Title: Danio rerio hspa12b – HSPA12B

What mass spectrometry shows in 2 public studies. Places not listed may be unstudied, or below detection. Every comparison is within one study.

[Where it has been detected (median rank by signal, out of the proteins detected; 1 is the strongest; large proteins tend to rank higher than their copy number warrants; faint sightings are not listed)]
- ventricle	rank 1000 of 5000 (1 study)
- atrium	rank 1300 of 5300 (1 study)
- PAC2 cells	rank 3500 of 6400 (1 study)

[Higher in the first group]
- zebrafish PAC2 embryonic cell line cultured cells; day 14 (stationary phase) vs day 8 (exponential phase): 2× (n=4)
- zebrafish PAC2 embryonic cell line cultured cells; day 28 (late stationary phase) vs day 4 (early exponential phase): 2.7× (n=3)
- zebrafish PAC2 embryonic cell line cultured cells; day 18 (early stationary phase) vs day 7 (mid-exponential phase): 2.4× (n=3)